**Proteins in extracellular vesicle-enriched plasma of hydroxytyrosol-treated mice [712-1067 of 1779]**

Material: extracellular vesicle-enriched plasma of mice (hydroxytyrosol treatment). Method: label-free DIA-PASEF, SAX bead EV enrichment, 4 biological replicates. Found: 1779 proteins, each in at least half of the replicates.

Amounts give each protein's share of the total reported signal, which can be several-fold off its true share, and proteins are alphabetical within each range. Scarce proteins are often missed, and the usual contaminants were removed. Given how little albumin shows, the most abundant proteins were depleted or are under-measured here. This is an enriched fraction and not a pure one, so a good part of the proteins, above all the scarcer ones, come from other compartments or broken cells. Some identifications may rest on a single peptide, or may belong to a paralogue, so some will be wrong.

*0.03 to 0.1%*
  Abi1 Abl interactor 1 [Q8CBW3]
  Acadl Long-chain specific acyl-CoA dehydrogenase, mitochondrial [P51174]
  Adam10 Disintegrin and metalloproteinase domain-containing protein 10 [O35598]
  Alox12 Polyunsaturated fatty acid lipoxygenase ALOX12 [P39655]
  Angptl3 Angiopoietin-related protein 3 [Q9R182]
  Anp32e Acidic leucine-rich nuclear phosphoprotein 32 family member E [P97822]
  Ap2s1 AP-2 complex subunit sigma [P62743]
  App Amyloid-beta precursor protein [P12023]
  Arhgdib Rho GDP-dissociation inhibitor 2 [Q61599]
  Arih1 E3 ubiquitin-protein ligase ARIH1 [Q9Z1K5]
  Arl8b ADP-ribosylation factor-like protein 8B [Q9CQW2]
  Arpc2 Actin-related protein 2/3 complex subunit 2 [Q9CVB6]
  Ass1 Argininosuccinate synthase [P16460]
  Atp5f1c ATP synthase F(1) complex subunit gamma, mitochondrial [Q91VR2]
  Atp5mf ATP synthase F(0) complex subunit f, mitochondrial [P56135]
  Atp5po ATP synthase peripheral stalk subunit OSCP, mitochondrial [Q9DB20]
  Atp6v1b2 V-type proton ATPase subunit B, brain isoform [P62814]
  Azgp1 Zinc-alpha-2-glycoprotein [Q64726]
  Bmp10 Bone morphogenetic protein 10 [Q9R229]
  Brk1 Protein BRICK1 [Q91VR8]
  Btf3 Transcription factor BTF3 [Q64152]
  Bzw2 eIF5-mimic protein 1 [Q91VK1]
  C2 Complement C2 [P21180]
  Cavin2 Caveolae-associated protein 2 [Q63918]
  Ccdc126 Coiled-coil domain-containing protein 126 [Q8BIS8]
  Cd177 CD177 antigen [Q8R2S8]
  Cfp Properdin [P11680]
  Ckmt1 Creatine kinase U-type, mitochondrial [P30275]
  Clec1b C-type lectin domain family 1 member B [Q9JL99]
  Clic1 Chloride intracellular channel protein 1 [Q9Z1Q5]
  Cltc Clathrin heavy chain 1 [Q68FD5]
  Cndp2 Cytosolic non-specific dipeptidase [Q9D1A2]
  Col5a2 Collagen alpha-2(V) chain [Q3U962]
  Col7a1 Collagen alpha-1(VII) chain [Q63870]
  Cops2 COP9 signalosome complex subunit 2 [P61202]
  Creg1 Protein CREG1 [O88668]
  Ctsd Cathepsin D [P18242]
  Dctn2 Dynactin subunit 2 [Q99KJ8]
  Dctn3 Dynactin subunit 3 [Q9Z0Y1]
  Ddx39b Spliceosome RNA helicase Ddx39b [Q9Z1N5]
  Dmtn Dematin [Q9WV69]
  Dstn Destrin [Q9R0P5]
  Echdc1 Ethylmalonyl-CoA decarboxylase [Q9D9V3]
  Ehd3 EH domain-containing protein 3 [Q9QXY6]
  Eif3a Eukaryotic translation initiation factor 3 subunit A [P23116]
  Eif3f Eukaryotic translation initiation factor 3 subunit F [Q9DCH4]
  Eif3h Eukaryotic translation initiation factor 3 subunit H [Q91WK2]
  Eif3i Eukaryotic translation initiation factor 3 subunit I [Q9QZD9]
  Eif3j1 Eukaryotic translation initiation factor 3 subunit J-A [Q3UGC7]
  Eif4a1 Eukaryotic initiation factor 4A-I [P60843]
  Eloc Elongin-C [P83940]
  Epb41l2 Band 4.1-like protein 2 [O70318]
  Etfa Electron transfer flavoprotein subunit alpha, mitochondrial [Q99LC5]
  F12 Coagulation factor XII [Q80YC5]
  Faf1 FAS-associated factor 1 [P54731]
  Fcamr High affinity immunoglobulin alpha and immunoglobulin mu Fc receptor [Q2TB54]
  Fcer1g High affinity immunoglobulin epsilon receptor subunit gamma [P20491]
  Fetub Fetuin-B [Q9QXC1]
  Fmod Fibromodulin [P50608]
  Fstl1 Follistatin-related protein 1 [Q62356]
  Ftl1 Ferritin light chain 1 [P29391]
  G3bp2 Ras GTPase-activating protein-binding protein 2 [P97379]
  Gask1b Golgi-associated kinase 1B [Q3UPI1]
  Gclm Glutamate--cysteine ligase regulatory subunit [O09172]
  Gda Guanine deaminase [Q9R111]
  Get3 ATPase GET3 [O54984]
  Gkn2 Gastrokine-2 [Q9CQS6]
  Gnas Guanine nucleotide-binding protein G(s) subunit alpha isoforms short [P63094]
  Gng12 Guanine nucleotide-binding protein G(I)/G(S)/G(O) subunit gamma-12 [Q9DAS9]
  Gpc4 Glypican-4 [P51655]
  Gpx4 Phospholipid hydroperoxide glutathione peroxidase GPX4 [O70325]
  Grn Progranulin [P28798]
  Gspt1 Eukaryotic peptide chain release factor GTP-binding subunit ERF3A [Q8R050]
  Gyg1 Glycogenin-1 [Q9R062]
  H6pd GDH/6PGL endoplasmic bifunctional protein [Q8CFX1]
  Hmgb1 High mobility group protein B1 [P63158]
  Hspa9 Stress-70 protein, mitochondrial [P38647]
  Htra1 Serine protease HTRA1 [Q9R118]
  Igh-VJ558 Ig heavy chain V region 108A [P01758]
  Ighv1-61 Ig heavy chain V region 3 [P01749]
  Iglc2 Ig lambda-2 chain C region [P01844]
  Inhbc Inhibin beta C chain [P55104]
  Itgal Integrin alpha-L [P24063]
  Jmjd8 JmjC domain-containing protein 8 [Q3TA59]
  Kpna4 Importin subunit alpha-3 [O35343]
  Lasp1 LIM and SH3 domain protein 1 [Q61792]
  Lcp2 Lymphocyte cytosolic protein 2 [Q60787]
  Lsm2 U6 snRNA-associated Sm-like protein LSm2 [O35900]
  Lsp1 Lymphocyte-specific protein 1 [P19973]
  Lyn Tyrosine-protein kinase Lyn [P25911]
  Mapre2 Microtubule-associated protein RP/EB family member 2 [Q8R001]
  Mgat5 Alpha-1,6-mannosylglycoprotein 6-beta-N-acetylglucosaminyltransferase A [Q8R4G6]
  Mob4 MOB-like protein phocein [Q6PEB6]
  Napa Alpha-soluble NSF attachment protein [Q9DB05]
  Neo1 Neogenin [P97798]
  Niban1 Protein Niban 1 [Q3UW53]
  Nol3 Nucleolar protein 3 [Q9D1X0]
  Nsfl1c NSFL1 cofactor p47 [Q9CZ44]
  Nt5c2 Cytosolic purine 5'-nucleotidase [Q3V1L4]
  Olfm1 Noelin [O88998]
  Olfml3 Olfactomedin-like protein 3 [Q8BK62]
  P01667 Ig kappa chain V-III region PC 6308
  Paics Bifunctional phosphoribosylaminoimidazole carboxylase/phosphoribosylaminoimidazole succinocarboxamide synthetase [Q9DCL9]
  Parvb Beta-parvin [Q9ES46]
  Pcyox1 Prenylcysteine oxidase 1 [Q9CQF9]
  Pecam1 Platelet endothelial cell adhesion molecule [Q08481]
  Phb2 Prohibitin-2 [O35129]
  Phgdh D-3-phosphoglycerate dehydrogenase [Q61753]
  Pigr Polymeric immunoglobulin receptor [O70570]
  Ppm1g Protein phosphatase 1G [Q61074]
  Ppp1r12a Protein phosphatase 1 regulatory subunit 12A [Q9DBR7]
  Ppp2ca Serine/threonine-protein phosphatase 2A catalytic subunit alpha isoform [P63330]
  Ppp2r1a Serine/threonine-protein phosphatase 2A 65 kDa regulatory subunit A alpha isoform [Q76MZ3]
  Prdx5 Peroxiredoxin-5, mitochondrial [P99029]
  Prdx6 Peroxiredoxin-6 [O08709]
  Psmc1 26S proteasome regulatory subunit 4 [P62192]
  Psmc3 26S proteasome regulatory subunit 6A [O88685]
  Psmc6 26S proteasome regulatory subunit 10B [P62334]
  Psmd1 26S proteasome non-ATPase regulatory subunit 1 [Q3TXS7]
  Psmd12 26S proteasome non-ATPase regulatory subunit 12 [Q9D8W5]
  Psmd13 26S proteasome non-ATPase regulatory subunit 13 [Q9WVJ2]
  Psmd2 26S proteasome non-ATPase regulatory subunit 2 [Q8VDM4]
  Psmd4 26S proteasome non-ATPase regulatory subunit 4 [O35226]
  Psmd7 26S proteasome non-ATPase regulatory subunit 7 [P26516]
  Psme1 Proteasome activator complex subunit 1 [P97371]
  Pthlh Parathyroid hormone-related protein [P22858]
  Rab1a Ras-related protein Rab-1A [P62821]
  Rab1b Ras-related protein Rab-1B [Q9D1G1]
  Rab25 Ras-related protein Rab-25 [Q9WTL2]
  Rab2a Ras-related protein Rab-2A [P53994]
  Rab8a Ras-related protein Rab-8A [P55258]
  Rab8b Ras-related protein Rab-8B [P61028]
  Raly RNA-binding protein Raly [Q64012]
  Ranbp1 Ran-specific GTPase-activating protein [P34022]
  Rbp4 Retinol-binding protein 4 [Q00724]
  Rheb GTP-binding protein Rheb [Q921J2]
  Rnf213 E3 ubiquitin-protein ligase RNF213 [E9Q555]
  Rpl11 Large ribosomal subunit protein uL5 [Q9CXW4]
  Rpl7 Large ribosomal subunit protein uL30 [P14148]
  Rps15a Small ribosomal subunit protein uS8 [P62245]
  Rps20 Small ribosomal subunit protein uS10 [P60867]
  Rps6 Small ribosomal subunit protein eS6 [P62754]
  Rtn4 Reticulon-4 [Q99P72]
  S100a11 Protein S100-A11 [P50543]
  Safb Scaffold attachment factor B1 [D3YXK2]
  Scgb1c1 Secretoglobin family 1C member 1 [Q7M742]
  Sell L-selectin [P18337]
  Serpina11 Serpin A11 [Q8CIE0]
  Serpina7 Thyroxine-binding globulin [P61939]
  Sgta Small glutamine-rich tetratricopeptide repeat-containing protein alpha [Q8BJU0]
  Skap2 Src kinase-associated phosphoprotein 2 [Q3UND0]
  Slc14a1 Urea transporter 1 [Q8VHL0]
  Slc4a1 Band 3 anion transport protein [P04919]
  Snap23 Synaptosomal-associated protein 23 [O09044]
  Snrpd3 Small nuclear ribonucleoprotein Sm D3 [P62320]
  St3gal1 CMP-N-acetylneuraminate-beta-galactosamide-alpha-2,3-sialyltransferase 1 [P54751]
  Stc2 Stanniocalcin-2 [O88452]
  Stk4 Serine/threonine-protein kinase 4 [Q9JI11]
  Tgm2 Protein-glutamine gamma-glutamyltransferase 2 [P21981]
  Thbs3 Thrombospondin-3 [Q05895]
  Tinagl1 Tubulointerstitial nephritis antigen-like [Q99JR5]
  Tufm Elongation factor Tu, mitochondrial [Q8BFR5]
  Txnl1 Thioredoxin-like protein 1 [Q8CDN6]
  Ube2z Ubiquitin-conjugating enzyme E2 Z [Q3UE37]
  Uggt1 UDP-glucose:glycoprotein glucosyltransferase 1 [Q6P5E4]
  Usp5 Ubiquitin carboxyl-terminal hydrolase 5 [P56399]
  Wdr1 WD repeat-containing protein 1 [O88342]
  Zyx Zyxin [Q62523]

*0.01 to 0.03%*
  Abraxas2 BRISC complex subunit Abraxas 2 [Q3TCJ1]
  Acadm Medium-chain specific acyl-CoA dehydrogenase, mitochondrial [P45952]
  Acat1 Acetyl-CoA acetyltransferase, mitochondrial [Q8QZT1]
  Aco2 Aconitate hydratase, mitochondrial [Q99KI0]
  Actr3 Actin-related protein 3 [Q99JY9]
  Adsl Adenylosuccinate lyase [P54822]
  Aldh9a1 4-trimethylaminobutyraldehyde dehydrogenase [Q9JLJ2]
  Angpt1 Angiopoietin-1 [O08538]
  Anxa5 Annexin A5 [P48036]
  Api5 Apoptosis inhibitor 5 [O35841]
  Aplp2 Amyloid beta precursor like protein 2 [Q06335]
  Aprt Adenine phosphoribosyltransferase [P08030]
  Arcn1 Coatomer subunit delta [Q5XJY5]
  Arf6 ADP-ribosylation factor 6 [P62331]
  Arg1 Arginase-1 [Q61176]
  Arhgap45 Rho GTPase-activating protein 45 [Q3TBD2]
  Arhgdia Rho GDP-dissociation inhibitor 1 [Q99PT1]
  Arl1 ADP-ribosylation factor-like protein 1 [P61211]
  Arpc5 Actin-related protein 2/3 complex subunit 5 [Q9CPW4]
  Atp1a1 Sodium/potassium-transporting ATPase subunit alpha-1 [Q8VDN2]
  Atp5mj ATP synthase F(0) complex subunit j, mitochondrial [P56379]
  Atp6v1a V-type proton ATPase catalytic subunit A [P50516]
  Babam2 BRISC and BRCA1-A complex member 2 [Q8K3W0]
  Bag2 BAG family molecular chaperone regulator 2 [Q91YN9]
  Blmh Bleomycin hydrolase [Q8R016]
  Bola2 BolA-like protein 2 [Q8BGS2]
  Cand1 Cullin-associated NEDD8-dissociated protein 1 [Q6ZQ38]
  Capza2 F-actin-capping protein subunit alpha-2 [P47754]
  Cavin1 Caveolae-associated protein 1 [O54724]
  Cct2 T-complex protein 1 subunit beta [P80314]
  Cct3 T-complex protein 1 subunit gamma [P80318]
  Cct5 T-complex protein 1 subunit epsilon [P80316]
  Cct6a T-complex protein 1 subunit zeta [P80317]
  Cct8 T-complex protein 1 subunit theta [P42932]
  Cd47 Leukocyte surface antigen CD47 [Q61735]
  Cd84 SLAM family member 5 [Q18PI6]
  Cdh16 Cadherin-16 [O88338]
  Chst12 Carbohydrate sulfotransferase 12 [Q99LL3]
  Ciao2a Cytosolic iron-sulfur assembly component 2A [Q9DCL2]
  Cilp Cartilage intermediate layer protein 1 [Q66K08]
  Ckm Creatine kinase M-type [P07310]
  Clstn1 Calsyntenin-1 [Q9EPL2]
  Col14a1 Collagen alpha-1(XIV) chain [Q80X19]
  Col5a1 Collagen alpha-1(V) chain [O88207]
  Col6a1 Collagen alpha-1(VI) chain [Q04857]
  Cops7a COP9 signalosome complex subunit 7a [Q9CZ04]
  Cops7b COP9 signalosome complex subunit 7b [Q8BV13]
  Copz1 Coatomer subunit zeta-1 [P61924]
  Coro1c Coronin-1C [Q9WUM4]
  Cox5b Cytochrome c oxidase subunit 5B, mitochondrial [P19536]
  Creb3l3 Cyclic AMP-responsive element-binding protein 3-like protein 3 [Q91XE9]
  Creld2 Protein disulfide isomerase Creld2 [Q9CYA0]
  Ctsb Cathepsin B [P10605]
  Dctn1 Dynactin subunit 1 [O08788]
  Dctn4 Dynactin subunit 4 [Q8CBY8]
  Ddb1 DNA damage-binding protein 1 [Q3U1J4]
  Diaph1 Protein diaphanous homolog 1 [O08808]
  Dlst Dihydrolipoyllysine-residue succinyltransferase component of 2-oxoglutarate dehydrogenase complex, mitochondrial [Q9D2G2]
  Dnajb11 DnaJ homolog subfamily B member 11 [Q99KV1]
  Eci1 Enoyl-CoA delta isomerase 1, mitochondrial [P42125]
  Ehd1 EH domain-containing protein 1 [Q9WVK4]
  Eif2s1 Eukaryotic translation initiation factor 2 subunit 1 [Q6ZWX6]
  Eif3b Eukaryotic translation initiation factor 3 subunit B [Q8JZQ9]
  Eif3c Eukaryotic translation initiation factor 3 subunit C [Q8R1B4]
  Eif3k Eukaryotic translation initiation factor 3 subunit K [Q9DBZ5]
  Eif4g1 Eukaryotic translation initiation factor 4 gamma 1 [Q6NZJ6]
  Eif4g2 Eukaryotic translation initiation factor 4 gamma 2 [Q62448]
  Eif5b Eukaryotic translation initiation factor 5B [Q05D44]
  Eppk1 Epiplakin [Q8R0W0]
  Eps15 Epidermal growth factor receptor substrate 15 [P42567]
  Erap1 Endoplasmic reticulum aminopeptidase 1 [Q9EQH2]
  Erbin Erbin [Q80TH2]
  Erp44 Endoplasmic reticulum resident protein 44 [Q9D1Q6]
  Esm1 Endothelial cell-specific molecule 1 [Q9QYY7]
  F11r Junctional adhesion molecule A [O88792]
  Fabp5 Fatty acid-binding protein 5 [Q05816]
  Fam20c Extracellular serine/threonine protein kinase FAM20C [Q5MJS3]
  Fnbp1 Formin-binding protein 1 [Q80TY0]
  Galk1 Galactokinase [Q9R0N0]
  Gapvd1 GTPase-activating protein and VPS9 domain-containing protein 1 [Q6PAR5]
  Gas1 Growth arrest-specific protein 1 [Q01721]
  Ghr Growth hormone receptor [P16882]
  Gnaq Guanine nucleotide-binding protein G(q) subunit alpha [P21279]
  Golim4 Golgi integral membrane protein 4 [Q8BXA1]
  Gsdma Gasdermin-A [Q9EST1]
  H2bc21/H2bc26/H2bu2 Histone H2B type 2-E [Q64524]
  Hadhb Trifunctional enzyme subunit beta, mitochondrial [Q99JY0]
  Hal Histidine ammonia-lyase [P35492]
  Hnrnpk Heterogeneous nuclear ribonucleoprotein K [P61979]
  Huwe1 E3 ubiquitin-protein ligase HUWE1 [Q7TMY8]
  Idh1 Isocitrate dehydrogenase [NADP] cytoplasmic [O88844]
  Idh2 Isocitrate dehydrogenase [NADP], mitochondrial [P54071]
  Idh3a Isocitrate dehydrogenase [NAD] subunit alpha, mitochondrial [Q9D6R2]
  Ids Iduronate 2-sulfatase [Q08890]
  Igfbp4 Insulin-like growth factor-binding protein 4 [P47879]
  Immt MICOS complex subunit Mic60 [Q8CAQ8]
  Ipo9 Importin-9 [Q91YE6]
  Itga2 Integrin alpha-2 [Q62469]
  Itga6 Integrin alpha-6 [Q61739]
  Kpna3 Importin subunit alpha-4 [O35344]
  Kras GTPase KRas [P32883]
  Lama1 Laminin subunit alpha-1 [P19137]
  Lman2 Vesicular integral-membrane protein VIP36 [Q9DBH5]
  Lmnb1 Lamin-B1 [P14733]
  Lrp1 Prolow-density lipoprotein receptor-related protein 1 [Q91ZX7]
  Ltbp2 Latent-transforming growth factor beta-binding protein 2 [O08999]
  Ltbp4 Latent-transforming growth factor beta-binding protein 4 [Q8K4G1]
  Ltf Lactotransferrin [P08071]
  Man2a2 Alpha-mannosidase 2x [Q8BRK9]
  Mapk14 Mitogen-activated protein kinase 14 [P47811]
  Mcam Cell surface glycoprotein MUC18 [Q8R2Y2]
  Mmp9 Matrix metalloproteinase-9 [P41245]
  Msn Moesin [P26041]
  Mvp Major vault protein [Q9EQK5]
  Mylk Myosin light chain kinase, smooth muscle [Q6PDN3]
  Nampt Nicotinamide phosphoribosyltransferase [Q99KQ4]
  Nccrp1 F-box only protein 50 [G3X9C2]
  Ndufa13 NADH dehydrogenase [ubiquinone] 1 alpha subcomplex subunit 13 [Q9ERS2]
  Ndufs3 NADH dehydrogenase [ubiquinone] iron-sulfur protein 3, mitochondrial [Q9DCT2]
  Nrbp1 Nuclear receptor-binding protein [Q99J45]
  P01750 Ig heavy chain V region 102
  P4ha1 Prolyl 4-hydroxylase subunit alpha-1 [Q60715]
  Park7 Parkinson disease protein 7 homolog [Q99LX0]
  Pcbp2 Poly(rC)-binding protein 2 [Q61990]
  Pcyt1a Choline-phosphate cytidylyltransferase A [P49586]
  Pdcl3 Phosducin-like protein 3 [Q8BVF2]
  Pdlim1 PDZ and LIM domain protein 1 [O70400]
  Phb1 Prohibitin 1 [P67778]
  Pkp1 Plakophilin-1 [P97350]
  Pla2g4a Cytosolic phospholipase A2 [P47713]
  Plek Pleckstrin [Q9JHK5]
  Plekho2 Pleckstrin homology domain-containing family O member 2 [Q8K124]
  Plxdc1 Plexin domain-containing protein 1 [Q91ZV7]
  Pm20d1 N-fatty-acyl-amino acid synthase/hydrolase PM20D1 [Q8C165]
  Ppp3ca Protein phosphatase 3 catalytic subunit alpha [P63328]
  Ppp6c Serine/threonine-protein phosphatase 6 catalytic subunit [Q9CQR6]
  Prkar2b cAMP-dependent protein kinase type II-beta regulatory subunit [P31324]
  Psmc4 26S proteasome regulatory subunit 6B [P54775]
  Psmd11 26S proteasome non-ATPase regulatory subunit 11 [Q8BG32]
  Psmd6 26S proteasome non-ATPase regulatory subunit 6 [Q99JI4]
  Psmd8 26S proteasome non-ATPase regulatory subunit 8 [Q9CX56]
  Pycr3 Pyrroline-5-carboxylate reductase 3 [Q9DCC4]
  Rab14 Ras-related protein Rab-14 [Q91V41]
  Rab18 Ras-related protein Rab-18 [P35293]
  Rab6a Ras-related protein Rab-6A [P35279]
  Rasa3 Ras GTPase-activating protein 3 [Q60790]
  Rbx1 E3 ubiquitin-protein ligase RBX1 [P62878]
  Rpl18a Large ribosomal subunit protein eL20 [P62717]
  Rpl4 Large ribosomal subunit protein uL4 [Q9D8E6]
  Rpl6 Large ribosomal subunit protein eL6 [P47911]
  Rpn1 Dolichyl-diphosphooligosaccharide--protein glycosyltransferase subunit 1 [Q91YQ5]
  Rps19 Small ribosomal subunit protein eS19 [Q9CZX8]
  Rwdd1 RWD domain-containing protein 1 [Q9CQK7]
  Sae1 SUMO-activating enzyme subunit 1 [Q9R1T2]
  Sdf4 45 kDa calcium-binding protein [Q61112]
  Sdhb Succinate dehydrogenase [ubiquinone] iron-sulfur subunit, mitochondrial [Q9CQA3]
  Serpina3g Serine protease inhibitor A3G [Q5I2A0]
  Serpinb1a Leukocyte elastase inhibitor A [Q9D154]
  Serpinb6 Serpin B6 [Q60854]
  Serpine2 Glia-derived nexin [Q07235]
  Sez6l2 Seizure 6-like protein 2 [Q4V9Z5]
  Sf3a1 Splicing factor 3A subunit 1 [Q8K4Z5]
  Sf3a3 Splicing factor 3A subunit 3 [Q9D554]
  Sfxn1 Sideroflexin-1 [Q99JR1]
  Slc2a3 Solute carrier family 2, facilitated glucose transporter member 3 [P32037]
  Snrpb/Snrpn Small nuclear ribonucleoprotein-associated protein B [P27048]
  Sptan1 Spectrin alpha chain, non-erythrocytic 1 [P16546]
  Sptbn1 Spectrin beta chain, non-erythrocytic 1 [Q62261]
  Sri Sorcin [Q6P069]
  Srsf7 Serine/arginine-rich splicing factor 7 [Q8BL97]
  St3gal6 Type 2 lactosamine alpha-2,3-sialyltransferase [Q8VIB3]
  Stim1 Stromal interaction molecule 1 [P70302]
  Stk24 Serine/threonine-protein kinase 24 [Q99KH8]
  Sucla2 Succinate--CoA ligase [ADP-forming] subunit beta, mitochondrial [Q9Z2I9]
  Tardbp TAR DNA-binding protein 43 [Q921F2]
  Tcp1 T-complex protein 1 subunit alpha [P11983]
  Tkt Transketolase [P40142]
  Tnn Tenascin-N [Q80Z71]
  Tpi1 Triosephosphate isomerase [P17751]
  Tspan9 Tetraspanin-9 [Q8BJU2]
  Uba1 Ubiquitin-like modifier-activating enzyme 1 [Q02053]
  Umod Uromodulin [Q91X17]
  Uqcrb Cytochrome b-c1 complex subunit 7 [Q9D855]
  Uso1 General vesicular transport factor p115 [Q9Z1Z0]
  Usp15 Ubiquitin carboxyl-terminal hydrolase 15 [Q8R5H1]
  Vps35 Vacuolar protein sorting-associated protein 35 [Q9EQH3]
  Wasf2 Actin-binding protein WASF2 [Q8BH43]
  Wipf1 WAS/WASL-interacting protein family member 1 [Q8K1I7]